## LDBPK_140460 – CS domain-containing protein in Leishmania donovani

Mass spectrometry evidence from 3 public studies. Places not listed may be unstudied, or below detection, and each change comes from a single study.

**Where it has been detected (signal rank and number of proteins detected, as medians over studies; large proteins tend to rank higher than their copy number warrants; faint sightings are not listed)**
  cultured cells — #240 of 5600 (3 studies, 130 to 280)
  axenic amastigotes — #440 of 2500 (1 study)

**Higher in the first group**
  Leishmania donovani spermidine synthase deletion (del-spdsyn) promastigotes | 48 h spermidine starvation vs spermidine-supplemented 0 h | 1.3-fold (n=3)